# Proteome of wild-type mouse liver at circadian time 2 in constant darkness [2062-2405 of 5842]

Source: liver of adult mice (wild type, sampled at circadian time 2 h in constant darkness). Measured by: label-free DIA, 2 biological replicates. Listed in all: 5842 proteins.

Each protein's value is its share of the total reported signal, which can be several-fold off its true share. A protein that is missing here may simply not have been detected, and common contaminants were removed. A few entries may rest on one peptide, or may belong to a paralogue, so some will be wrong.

rank,gene_name,accession,description,abundance (ppm),found_in
2062,Chordc1,Q9D1P4,Cysteine and histidine-rich domain-containing protein 1,31,2/2
2063,Mrpl15,Q9CPR5,Large ribosomal subunit protein uL15m,31,2/2
2064,Ppox,P51175,Protoporphyrinogen oxidase,31,2/2
2065,Pabpn1,Q8CCS6,Polyadenylate-binding protein 2,31,2/2
2066,Rsu1,Q01730,Ras suppressor protein 1,31,2/2
2067,Ciao2a,Q9DCL2,Cytosolic iron-sulfur assembly component 2A,31,2/2
2068,Raph1,F2Z3U3,Ras association (RalGDS/AF-6) and pleckstrin homology domains 1,31,2/2
2069,Rock1,P70335,Rho-associated protein kinase 1,31,2/2
2070,Naglu,O54752,Alpha-N-acetylglucosaminidase,31,2/2
2071,Hnf4a,P49698,Hepatocyte nuclear factor 4-alpha,31,2/2
2072,Fabp2,P55050,"Fatty acid-binding protein, intestinal",31,2/2
2073,Sypl1,O09117,Synaptophysin-like protein 1,31,2/2
2074,Timm9,Q9WV98,Mitochondrial import inner membrane translocase subunit Tim9,31,2/2
2075,Mup14,A2CEK7,Major urinary protein 12,31,2/2
2076,Spryd4,Q91WK1,SPRY domain-containing protein 4,31,2/2
2077,Abcc3,B2RX12,ATP-binding cassette sub-family C member 3,31,2/2
2078,Prrc1,Q3UPH1,Protein PRRC1,31,2/2
2079,Mrpl39,Q9JKF7,Large ribosomal subunit protein mL39,31,2/2
2080,Stat3,P42227,Signal transducer and activator of transcription 3,30,2/2
2081,Pla2g15,Q8VEB4,Lysosomal phospholipase A and acyltransferase,30,2/2
2082,Bcl2l13,P59017,Bcl-2-like protein 13,30,2/2
2083,Nceh1,Q8BLF1,Neutral cholesterol ester hydrolase 1,30,2/2
2084,Tmem230,Q8CIB6,Transmembrane protein 230,30,2/2
2085,Pdp2,Q504M2,"[Pyruvate dehydrogenase [acetyl-transferring]]-phosphatase 2, mitochondrial",30,2/2
2086,Faf2,Q3TDN2,FAS-associated factor 2,30,2/2
2087,Mrpl10,Q3TBW2,Large ribosomal subunit protein uL10m,30,2/2
2088,Rab32,Q9CZE3,Ras-related protein Rab-32,30,2/2
2089,Arhgdib,Q61599,Rho GDP-dissociation inhibitor 2,30,2/2
2090,Pex39,Q9D727,Peroxisomal biogenesis factor 39,30,2/2
2091,Ccar2,Q8VDP4,Cell cycle and apoptosis regulator protein 2,30,2/2
2092,Igtp,Q9DCE9,Immunity-related GTPase family M protein 3,30,2/2
2093,Nudt2,P56380,Bis(5'-nucleosyl)-tetraphosphatase [asymmetrical],30,2/2
2094,Ap3b1,Q9Z1T1,AP-3 complex subunit beta-1,30,2/2
2095,Abhd6,Q8R2Y0,Monoacylglycerol lipase ABHD6,30,2/2
2096,Colgalt1,Q8K297,Procollagen galactosyltransferase 1,30,2/2
2097,Scamp3,O35609,Secretory carrier-associated membrane protein 3,30,2/2
2098,Ddx3y,Q62095,ATP-dependent RNA helicase DDX3Y,30,2/2
2099,Lgals8,Q9JL15,Galectin-8,30,2/2
2100,Mrpl21,Q9D1N9,Large ribosomal subunit protein bL21m,30,2/2
2101,Cyp4f15,Q8VCA4,Cyp4f15 protein,30,2/2
2102,Sirt3,Q8R104,NAD-dependent protein deacetylase sirtuin-3,30,2/2
2103,Eif1a,Q60872,Eukaryotic translation initiation factor 1A,30,2/2
2104,Abcb8,Q9CXJ4,Mitochondrial potassium channel ATP-binding subunit,30,2/2
2105,Ube2g2,P60605,Ubiquitin-conjugating enzyme E2 G2,30,2/2
2106,Bles03,Q8VD62,UPF0696 protein C11orf68 homolog,30,2/2
2107,Plxnb2,B2RXS4,Plexin-B2,30,2/2
2108,Stab2,Q8R4U0,Stabilin-2,30,2/2
2109,Ubr4,A2AN08,E3 ubiquitin-protein ligase UBR4,30,2/2
2110,Prpsap2,Q8R574,Phosphoribosyl pyrophosphate synthase-associated protein 2,30,2/2
2111,Ipo7,Q9EPL8,Importin-7,30,2/2
2112,Ppp5c,Q60676,Serine/threonine-protein phosphatase 5,30,2/2
2113,Coa6,Q8BGD8,Cytochrome c oxidase assembly factor 6 homolog,30,2/2
2114,Mrpl18,Q9CQL5,Large ribosomal subunit protein uL18m,30,2/2
2115,Tha1,Q6XPS7,L-threonine aldolase,30,2/2
2116,Dlg1,Q811D0,Disks large homolog 1,30,2/2
2117,Lims1,Q99JW4,LIM and senescent cell antigen-like-containing domain protein 1,30,2/2
2118,Rbm8a,Q9CWZ3,RNA-binding protein 8A,30,2/2
2119,Zbtb8os,Q505B7,Protein archease,30,2/2
2120,Myo18a,Q9JMH9,Unconventional myosin-XVIIIa,30,2/2
2121,Zfand2b,Q91X58,AN1-type zinc finger protein 2B,30,2/2
2122,Tmem86b,Q497J1,Lysoplasmalogenase TMEM86B,30,2/2
2123,Ecsit,Q9QZH6,"Evolutionarily conserved signaling intermediate in Toll pathway, mitochondrial",30,2/2
2124,Rexo2,Q9D8S4,"Oligoribonuclease, mitochondrial",30,2/2
2125,Slc26a1,P58735,Sulfate anion transporter 1,29,2/2
2126,Crk,Q64010,Adapter molecule crk,29,2/2
2127,Hnrnpll,Q921F4,Heterogeneous nuclear ribonucleoprotein L-like,29,2/2
2128,Mrps21,P58059,Small ribosomal subunit protein bS21m,29,2/2
2129,Pam16,Q9CQV1,Mitochondrial import inner membrane translocase subunit TIM16,29,2/2
2130,Fubp3,A2AJ72,Far upstream element (FUSE) binding protein 3,29,2/2
2131,Nudt5,Q9JKX6,ADP-sugar pyrophosphatase,29,2/2
2132,Cisd3,B1AR13,"CDGSH iron-sulfur domain-containing protein 3, mitochondrial",29,2/2
2133,Dhrs7,Q9CXR1,Dehydrogenase/reductase SDR family member 7,29,2/2
2134,Drg2,Q9QXB9,Developmentally-regulated GTP-binding protein 2,29,2/2
2135,Sptb,P15508,"Spectrin beta chain, erythrocytic",29,2/2
2136,Nmnat1,Q9EPA7,Nicotinamide/nicotinic acid mononucleotide adenylyltransferase 1,29,2/2
2137,Nsun2,Q1HFZ0,RNA cytosine C(5)-methyltransferase NSUN2,29,2/2
2138,Cd1d1,P11609,Antigen-presenting glycoprotein CD1d1,29,2/2
2139,Afg1l,Q3V384,AFG1-like ATPase,29,2/2
2140,Cops6,O88545,COP9 signalosome complex subunit 6,29,2/2
2141,Ighg/Ighg2a,P01863,"Ig gamma-2A chain C region, A allele",29,1/2
2142,Bgn,P28653,Biglycan,29,2/2
2143,Eftud2,O08810,116 kDa U5 small nuclear ribonucleoprotein component,29,2/2
2144,Ube3a,O08759,Ubiquitin-protein ligase E3A,29,2/2
2145,Fabp5,Q05816,Fatty acid-binding protein 5,29,2/2
2146,Tefm,Q5SSK3,"Transcription elongation factor, mitochondrial",29,2/2
2147,Psmb7,P70195,Proteasome subunit beta type-7,29,2/2
2148,Gorasp2,Q99JX3,Golgi reassembly-stacking protein 2,29,2/2
2149,Mcu,Q3UMR5,"Calcium uniporter protein, mitochondrial",29,2/2
2150,F11r,O88792,Junctional adhesion molecule A,29,2/2
2151,Maoa,Q64133,Amine oxidase [flavin-containing] A,29,2/2
2152,Ugt3a1,Q3UP75,UDP-glucuronosyltransferase 3A1,29,2/2
2153,Luc7l2,Q7TNC4,Putative RNA-binding protein Luc7-like 2,29,2/2
2154,Elac2,Q80Y81,Zinc phosphodiesterase ELAC protein 2,29,2/2
2155,Rangap1,P46061,Ran GTPase-activating protein 1,29,2/2
2156,Emc7,Q9EP72,Endoplasmic reticulum membrane protein complex subunit 7,29,2/2
2157,Erg28,Q9ERY9,Ergosterol biosynthetic protein 28 homolog,29,2/2
2158,Eif2b5,Q8CHW4,Translation initiation factor eIF2B subunit epsilon,29,2/2
2159,Hspa12b,Q9CZJ2,Heat shock 70 kDa protein 12B,29,2/2
2160,Stard5,Q9EPQ7,StAR-related lipid transfer protein 5,29,2/2
2161,Alg2,Q9DBE8,"Alpha-1,3/1,6-mannosyltransferase ALG2",29,2/2
2162,Pyurf,Q9D1C3,"Protein preY, mitochondrial",29,2/2
2163,Erc1,Q99MI1,ELKS/Rab6-interacting/CAST family member 1,29,2/2
2164,Dsp,E9Q557,Desmoplakin,29,2/2
2165,Atp6v1h,Q8BVE3,V-type proton ATPase subunit H,29,2/2
2166,C8a,Q8K182,Complement component C8 alpha chain,29,2/2
2167,Gfpt1,P47856,Glutamine--fructose-6-phosphate aminotransferase [isomerizing] 1,29,2/2
2168,Wdr48,Q8BH57,WD repeat-containing protein 48,28,2/2
2169,Hdhd5,Q91WM2,Haloacid dehalogenase-like hydrolase domain-containing 5,28,2/2
2170,Bag6,Q9Z1R2,Large proline-rich protein BAG6,28,2/2
2171,Ormdl2,Q9CQZ0,ORM1-like protein 2,28,2/2
2172,Tspan31,Q9CQ88,Tetraspanin-31,28,2/2
2173,Slc25a4,P48962,ADP/ATP translocase 1,28,2/2
2174,Ap1g1,P22892,AP-1 complex subunit gamma-1,28,2/2
2175,Ugt1a5,B2RT14,UDP-glucuronosyltransferase,28,2/2
2176,Spag9,Q58A65,C-Jun-amino-terminal kinase-interacting protein 4,28,2/2
2177,Eif2s2,Q99L45,Eukaryotic translation initiation factor 2 subunit 2,28,2/2
2178,Ube2k,P61087,Ubiquitin-conjugating enzyme E2 K,28,2/2
2179,Mfn1,Q811U4,Mitofusin-1,28,2/2
2180,Dync1li1,Q8R1Q8,Cytoplasmic dynein 1 light intermediate chain 1,28,2/2
2181,Mrps7,Q80X85,Small ribosomal subunit protein uS7m,28,2/2
2182,Slc30a1,Q60738,Proton-coupled zinc antiporter SLC30A1,28,2/2
2183,Fetub,Q9QXC1,Fetuin-B,28,2/2
2184,Fndc3a,Q8BX90,Fibronectin type-III domain-containing protein 3A,28,2/2
2185,Magt1,Q9CQY5,Dolichyl-diphosphooligosaccharide--protein glycosyltransferase subunit MAGT1,28,2/2
2186,Tjp3,Q9QXY1,Tight junction protein ZO-3,28,2/2
2187,Ankfy1,Q810B6,Rabankyrin-5,28,2/2
2188,Ndufaf3,Q9JKL4,NADH dehydrogenase [ubiquinone] 1 alpha subcomplex assembly factor 3,28,2/2
2189,Btd,Q8CIF4,Biotinidase,28,2/2
2190,Pnpt1,Q8K1R3,"Polyribonucleotide nucleotidyltransferase 1, mitochondrial",28,2/2
2191,Esyt2,Q3TZZ7,Extended synaptotagmin-2,28,2/2
2192,Rai14,Q9EP71,Ankycorbin,28,2/2
2193,Scfd2,Q8BTY8,Sec1 family domain-containing protein 2,28,2/2
2194,Dync1li2,Q6PDL0,Cytoplasmic dynein 1 light intermediate chain 2,28,2/2
2195,Tjp1,P39447,Tight junction protein 1,28,2/2
2196,Psmb8,P28063,Proteasome subunit beta type-8,28,2/2
2197,Ranbp2,Q9ERU9,E3 SUMO-protein ligase RanBP2,28,2/2
2198,Cyp2g1,Q9WV19,Cytochrome P450,28,2/2
2199,Grb7,Q03160,Growth factor receptor-bound protein 7,28,2/2
2200,Tmem30a,Q8VEK0,Cell cycle control protein 50A,28,2/2
2201,Casp8,O89110,Caspase-8,28,2/2
2202,Ears2,Q9CXJ1,"Nondiscriminating glutamyl-tRNA synthetase EARS2, mitochondrial",27,2/2
2203,Diablo,Q9JIQ3,Diablo IAP-binding mitochondrial protein,27,2/2
2204,Spg7,Q3ULF4,Mitochondrial inner membrane m-AAA protease component paraplegin,27,2/2
2205,Acmsd,Q8R519,2-amino-3-carboxymuconate-6-semialdehyde decarboxylase,27,2/2
2206,Nt5c,Q9JM14,"5'(3')-deoxyribonucleotidase, cytosolic type",27,2/2
2207,Glg1,Q61543,Golgi apparatus protein 1,27,2/2
2208,Tm9sf2,P58021,Transmembrane 9 superfamily member 2,27,2/2
2209,Fabp4,P04117,"Fatty acid-binding protein, adipocyte",27,2/2
2210,Hectd1,Q69ZR2,E3 ubiquitin-protein ligase HECTD1,27,2/2
2211,Q8WUR0,Q8WUR0,Protein C19orf12 homolog,27,2/2
2212,Glb1,P23780,Beta-galactosidase,27,2/2
2213,Mocs2,Q9Z224,Molybdopterin synthase sulfur carrier subunit,27,2/2
2214,Prpf8,Q99PV0,Pre-mRNA-processing-splicing factor 8,27,2/2
2215,Impdh2,P24547,Inosine-5'-monophosphate dehydrogenase 2,27,2/2
2216,Nnmt,O55239,Nicotinamide N-methyltransferase,27,2/2
2217,Kgd4,Q9CQX8,Alpha-ketoglutarate dehydrogenase component 4,27,2/2
2218,Siae,P70665,Sialate O-acetylesterase,27,2/2
2219,Usp4,P35123,Ubiquitin carboxyl-terminal hydrolase 4,27,2/2
2220,Spata31f1b/Spata31f1c/Spata31f1d,C0HKD1,Spermatogenesis-associated protein 31F1B,27,1/2
2221,Nup93,Q8BJ71,Nuclear pore complex protein Nup93,27,2/2
2222,Rufy3,Q9D394,Protein RUFY3,27,2/2
2223,Mrps2,Q924T2,Small ribosomal subunit protein uS2m,27,2/2
2224,Mug2,P28666,Murinoglobulin-2,27,2/2
2225,Ifitm3,Q9CQW9,Interferon-induced transmembrane protein 3,27,2/2
2226,Gapvd1,Q6PAR5,GTPase-activating protein and VPS9 domain-containing protein 1,27,2/2
2227,Ngly1,Q9JI78,Peptide-N(4)-(N-acetyl-beta-glucosaminyl)asparagine amidase,27,2/2
2228,Eif1,P48024,Eukaryotic translation initiation factor 1,27,2/2
2229,Eif2s3y,Q9Z0N2,"Eukaryotic translation initiation factor 2 subunit 3, Y-linked",27,2/2
2230,Slk,O54988,STE20-like serine/threonine-protein kinase,27,2/2
2231,Rbm39,Q8VH51,RNA-binding protein 39,27,2/2
2232,Dhrs3,O88876,Short-chain dehydrogenase/reductase 3,27,2/2
2233,Cideb,O70303,Lipid transferase CIDEB,27,2/2
2234,Tbl2,Q9R099,Transducin beta-like protein 2,27,2/2
2235,C1qbp,O35658,"Complement component 1 Q subcomponent-binding protein, mitochondrial",27,2/2
2236,Camk2d,Q6PHZ2,Calcium/calmodulin-dependent protein kinase type II subunit delta,27,2/2
2237,Dctn1,O08788,Dynactin subunit 1,27,2/2
2238,Psmb10,O35955,Proteasome subunit beta type-10,27,2/2
2239,Itih1,Q61702,Inter-alpha-trypsin inhibitor heavy chain H1,27,2/2
2240,Sympk,Q80X82,Symplekin,27,2/2
2241,Naa50,Q6PGB6,N-alpha-acetyltransferase 50,27,2/2
2242,Ttll12,Q3UDE2,Tubulin--tyrosine ligase-like protein 12,27,2/2
2243,Ccdc6,D3YZP9,Coiled-coil domain-containing protein 6,27,2/2
2244,Gmfb,Q9CQI3,Glia maturation factor beta,27,2/2
2245,Ppp3ca,P63328,Protein phosphatase 3 catalytic subunit alpha,27,2/2
2246,Ldlr,P35951,Low-density lipoprotein receptor,27,2/2
2247,Fkbp5,Q64378,Peptidyl-prolyl cis-trans isomerase FKBP5,27,2/2
2248,F9,P16294,Coagulation factor IX,27,2/2
2249,Eif2b3,B1AUN2,Translation initiation factor eIF2B subunit gamma,27,2/2
2250,Slmap,Q3URD3,Sarcolemmal membrane-associated protein,27,2/2
2251,Lamtor5,Q9D1L9,Ragulator complex protein LAMTOR5,26,2/2
2252,Shtn1,Q8K2Q9,Shootin-1,26,2/2
2253,Tysnd1,Q9DBA6,Peroxisomal leader peptide-processing protease,26,2/2
2254,Hnmt,Q91VF2,Histamine N-methyltransferase,26,2/2
2255,Uchl5,Q9WUP7,Ubiquitin carboxyl-terminal hydrolase isozyme L5,26,2/2
2256,Abca1,P41233,Phospholipid-transporting ATPase ABCA1,26,2/2
2257,Pon2,Q62086,Serum paraoxonase/arylesterase 2,26,2/2
2258,Tm9sf4,Q8BH24,Transmembrane 9 superfamily member 4,26,2/2
2259,Fgf1,P61148,Fibroblast growth factor 1,26,2/2
2260,Fam98b,Q80VD1,Protein FAM98B,26,2/2
2261,Commd3,Q63829,COMM domain-containing protein 3,26,2/2
2262,Stat5b,P42232,Signal transducer and activator of transcription 5B,26,2/2
2263,Coq5,Q9CXI0,"2-methoxy-6-polyprenyl-1,4-benzoquinol methylase, mitochondrial",26,2/2
2264,Letmd1,Q924L1,LETM1 domain-containing protein 1,26,2/2
2265,Sart1,Q9Z315,U4/U6.U5 tri-snRNP-associated protein 1,26,2/2
2266,G6pc1,P35576,Glucose-6-phosphatase catalytic subunit 1,26,2/2
2267,Yes1,Q04736,Tyrosine-protein kinase Yes,26,2/2
2268,Mrps30,Q9D0G0,Large ribosomal subunit protein mL65,26,2/2
2269,Utrn,E9Q6R7,Utrophin,26,2/2
2270,Tjp2,Q9Z0U1,Tight junction protein 2,26,2/2
2271,Ppp2r2a,Q6P1F6,Serine/threonine-protein phosphatase 2A 55 kDa regulatory subunit B alpha isoform,26,2/2
2272,Rpl3l,E9PWZ3,Large ribosomal subunit protein uL3-like,26,2/2
2273,Fam234a,Q8C0Z1,Protein FAM234A,26,2/2
2274,Herc4,Q6PAV2,Probable E3 ubiquitin-protein ligase HERC4,26,2/2
2275,Rps27l,Q6ZWY3,Small ribosomal subunit protein eS27-like,26,2/2
2276,Tcirg1,Q91W06,V-type proton ATPase subunit a,26,2/2
2277,Rhot2,Q8JZN7,Mitochondrial Rho GTPase 2,26,2/2
2278,Aspscr1,Q8VBT9,Tether containing UBX domain for GLUT4,26,2/2
2279,Kpna3,O35344,Importin subunit alpha-4,26,2/2
2280,Agpat3,Q9D517,1-acyl-sn-glycerol-3-phosphate acyltransferase gamma,26,2/2
2281,Nhsl3,A2A7S8,NHS-like protein 3,26,2/2
2282,Afdn,Q9QZQ1,Afadin,26,2/2
2283,Bcs1l,Q9CZP5,Mitochondrial chaperone BCS1,26,2/2
2284,Kctd12,Q6WVG3,BTB/POZ domain-containing protein KCTD12,26,2/2
2285,Nhlrc2,Q8BZW8,NHL repeat-containing protein 2,26,2/2
2286,Sh3gl1,Q62419,Endophilin-A2,26,2/2
2287,Atp5mc2,P56383,"ATP synthase F(0) complex subunit C2, mitochondrial",26,2/2
2288,Hspbp1,Q99P31,Hsp70-binding protein 1,26,2/2
2289,Mtfr1l,Q9CWE0,Mitochondrial fission regulator 1-like,26,2/2
2290,Tmco1,Q921L3,Calcium load-activated calcium channel,26,2/2
2291,Apoo,Q9DCZ4,MICOS complex subunit Mic26,26,2/2
2292,Ggact,Q923B0,Gamma-glutamylaminecyclotransferase,26,2/2
2293,Stx4,P70452,Syntaxin-4,26,2/2
2294,Jtb,O88824,Protein JTB,26,2/2
2295,Slc7a2,P18581,Cationic amino acid transporter 2,26,2/2
2296,Anxa3,O35639,Annexin A3,26,2/2
2297,Scrib,Q80U72,Protein scribble homolog,26,2/2
2298,Ampd2,Q9DBT5,AMP deaminase 2,25,2/2
2299,Septin11,Q8C1B7,Septin-11,25,2/2
2300,Fxr1,Q61584,RNA-binding protein FXR1,25,2/2
2301,Cdh2,P15116,Cadherin-2,25,2/2
2302,Ddah2,Q99LD8,Putative hydrolase DDAH2,25,2/2
2303,Slirp,Q9D8T7,"SRA stem-loop-interacting RNA-binding protein, mitochondrial",25,2/2
2304,Fbxo6,Q9QZN4,F-box only protein 6,25,2/2
2305,Vps26b,Q8C0E2,Vacuolar protein sorting-associated protein 26B,25,2/2
2306,Znf706,Q9D115,Zinc finger protein 706,25,2/2
2307,Stat1,P42225,Signal transducer and activator of transcription 1,25,2/2
2308,Col1a2,Q01149,Collagen alpha-2(I) chain,25,2/2
2309,Eif3k,Q9DBZ5,Eukaryotic translation initiation factor 3 subunit K,25,2/2
2310,Dynlt3,P56387,Dynein light chain Tctex-type 3,25,2/2
2311,Gorasp1,Q91X51,Golgi reassembly-stacking protein 1,25,2/2
2312,Lars2,Q8VDC0,"Probable leucine--tRNA ligase, mitochondrial",25,2/2
2313,Ube2i,P63280,SUMO-conjugating enzyme UBC9,25,2/2
2314,Ndufaf4,Q9D1H6,NADH dehydrogenase [ubiquinone] 1 alpha subcomplex assembly factor 4,25,2/2
2315,Ptprf,A2A8L5,Receptor-type tyrosine-protein phosphatase F,25,2/2
2316,Ilf2,Q9CXY6,Interleukin enhancer-binding factor 2,25,2/2
2317,Hgs,Q99LI8,Hepatocyte growth factor-regulated tyrosine kinase substrate,25,2/2
2318,Csk,P41241,Tyrosine-protein kinase CSK,25,2/2
2319,Pex6,Q99LC9,Peroxisomal ATPase PEX6,25,2/2
2320,Alyref,O08583,THO complex subunit 4,25,2/2
2321,Ceacam1,P31809,Cell adhesion molecule CEACAM1,25,2/2
2322,Ppt1,O88531,Palmitoyl-protein thioesterase 1,25,2/2
2323,Arap1,Q4LDD4,"Arf-GAP with Rho-GAP domain, ANK repeat and PH domain-containing protein 1",25,2/2
2324,Mta2,Q9R190,Metastasis-associated protein MTA2,25,2/2
2325,Gnas,P63094,Guanine nucleotide-binding protein G(s) subunit alpha isoforms short,25,2/2
2326,Pgam5,Q8BX10,"Serine/threonine-protein phosphatase PGAM5, mitochondrial",25,2/2
2327,Pex19,Q8VCI5,Peroxisomal biogenesis factor 19,25,2/2
2328,Slc39a7,Q31125,Zinc transporter SLC39A7,25,2/2
2329,Dtx3l,Q3UIR3,E3 ubiquitin-protein ligase DTX3L,25,2/2
2330,Tpm4,Q6IRU2,Tropomyosin alpha-4 chain,25,2/2
2331,Psme4,Q5SSW2,Proteasome activator complex subunit 4,25,2/2
2332,Cmpk2,Q3U5Q7,"UMP-CMP kinase 2, mitochondrial",25,2/2
2333,Sdsl,Q8R238,Serine dehydratase-like,25,2/2
2334,Kpna4,O35343,Importin subunit alpha-3,25,2/2
2335,Diaph1,O08808,Protein diaphanous homolog 1,25,2/2
2336,Ces1b,D3Z5G7,Carboxylic ester hydrolase,24,2/2
2337,Phlda1,Q62392,Pleckstrin homology-like domain family A member 1,24,2/2
2338,Srp14,P16254,Signal recognition particle 14 kDa protein,24,2/2
2339,Cpped1,Q8BFS6,Serine/threonine-protein phosphatase CPPED1,24,2/2
2340,Them4,Q3UUI3,Acyl-coenzyme A thioesterase THEM4,24,2/2
2341,Erlin2,Q8BFZ9,Erlin-2,24,2/2
2342,Tmx2,Q9D710,Thioredoxin-related transmembrane protein 2,24,2/2
2343,Septin4,P28661,Septin-4,24,2/2
2344,Bdh2,Q8JZV9,Dehydrogenase/reductase SDR family member 6,24,2/2
2345,Tor1a,Q9ER39,Torsin-1A,24,2/2
2346,Rraga,Q80X95,Ras-related GTP-binding protein A,24,2/2
2347,Mpi,Q924M7,Mannose-6-phosphate isomerase,24,2/2
2348,Lclat1,Q3UN02,Lysocardiolipin acyltransferase 1,24,2/2
2349,Septin2,P42208,Septin-2,24,2/2
2350,Ero1a,Q8R180,ERO1-like protein alpha,24,2/2
2351,U2af1,Q9D883,Splicing factor U2AF 35 kDa subunit,24,2/2
2352,Efl1,Q8C0D5,Elongation factor-like GTPase 1,24,2/2
2353,Tap1,P21958,Antigen peptide transporter 1,24,2/2
2354,Mrrf,Q9D6S7,"Ribosome-recycling factor, mitochondrial",24,2/2
2355,Esrp2,Q8K0G8,Epithelial splicing regulatory protein 2,24,2/2
2356,Septin7,O55131,Septin-7,24,2/2
2357,Rnmt,Q9D0L8,mRNA cap guanine-N(7) methyltransferase,24,2/2
2358,Nat8,Q9JIY7,N-acetyltransferase 8,24,2/2
2359,Ccar1,Q8CH18,Cell division cycle and apoptosis regulator protein 1,24,2/2
2360,Nup54,Q8BTS4,Nuclear pore complex protein Nup54,24,2/2
2361,Usp47,Q8BY87,Ubiquitin carboxyl-terminal hydrolase 47,24,2/2
2362,Mrps31,Q61733,Small ribosomal subunit protein mS31,24,2/2
2363,Coro7,Q9D2V7,Coronin-7,24,2/2
2364,Ddrgk1,Q80WW9,DDRGK domain-containing protein 1,24,2/2
2365,Gfm2,Q8R2Q4,"Ribosome-releasing factor 2, mitochondrial",24,2/2
2366,Stx7,O70439,Syntaxin-7,24,2/2
2367,Ptcd3,Q14C51,Small ribosomal subunit protein mS39,24,2/2
2368,Nup35,Q8R4R6,Nucleoporin NUP35,24,2/2
2369,Cops5,O35864,COP9 signalosome complex subunit 5,24,2/2
2370,Slain2,Q8CI08,SLAIN motif-containing protein 2,24,2/2
2371,Maip1,Q8BHE8,"m-AAA protease-interacting protein 1, mitochondrial",24,2/2
2372,Ptpa,P58389,Serine/threonine-protein phosphatase 2A activator,24,2/2
2373,Pdcd10,Q8VE70,Programmed cell death protein 10,24,2/2
2374,Arrb1,Q8BWG8,Beta-arrestin-1,24,2/2
2375,Tmod3,Q9JHJ0,Tropomodulin-3,24,2/2
2376,Myo1e,E9Q634,Unconventional myosin-Ie,24,2/2
2377,Rnf213,E9Q555,E3 ubiquitin-protein ligase RNF213,24,2/2
2378,Fyco1,Q8VDC1,FYVE and coiled-coil domain-containing protein 1,24,2/2
2379,Rab5if,Q9CQT9,GEL complex subunit OPTI,24,2/2
2380,Dag1,Q62165,Dystroglycan 1,24,2/2
2381,Snx3,O70492,Sorting nexin-3,23,2/2
2382,Commd5,Q8R395,COMM domain-containing protein 5,23,2/2
2383,Aldoc,P05063,Fructose-bisphosphate aldolase C,23,2/2
2384,Nek9,Q8K1R7,Serine/threonine-protein kinase Nek9,23,2/2
2385,Rtn4ip1,Q924D0,"NAD(P)H oxidoreductase RTN4IP1, mitochondrial",23,2/2
2386,Ptpn1,P35821,Tyrosine-protein phosphatase non-receptor type 1,23,2/2
2387,Bin1,O08539,Myc box-dependent-interacting protein 1,23,2/2
2388,Nap1l4,Q78ZA7,Nucleosome assembly protein 1-like 4,23,2/2
2389,Emc4,Q9CZX9,ER membrane protein complex subunit 4,23,2/2
2390,Uba2,Q9Z1F9,SUMO-activating enzyme subunit 2,23,2/2
2391,Mlxipl,Q99MZ3,Carbohydrate-responsive element-binding protein,23,2/2
2392,Dctpp1,Q9QY93,dCTP pyrophosphatase 1,23,2/2
2393,Sdhd,Q9CXV1,"Succinate dehydrogenase [ubiquinone] cytochrome b small subunit, mitochondrial",23,2/2
2394,Arhgef12,Q8R4H2,Rho guanine nucleotide exchange factor 12,23,2/2
2395,Timm22,Q9CQ85,Mitochondrial import inner membrane translocase subunit Tim22,23,2/2
2396,Lemd3,Q9WU40,Inner nuclear membrane protein Man1,23,2/2
2397,Flot1,O08917,Flotillin-1,23,2/2
2398,Hmgb2,P30681,High mobility group protein B2,23,2/2
2399,Mrpl44,Q9CY73,Large ribosomal subunit protein mL44,23,2/2
2400,Slco2a1,Q9EPT5,Solute carrier organic anion transporter family member 2A1,23,2/2
2401,Memo1,Q91VH6,Protein MEMO1,23,2/2
2402,Ctsl,P06797,Procathepsin L,23,2/2
2403,Tmem167a,Q9CR64,Protein kish-A,23,2/2
2404,Ncstn,P57716,Nicastrin,23,2/2
2405,Lipt1,Q8VCM4,"Lipoyl amidotransferase LIPT1, mitochondrial",23,2/2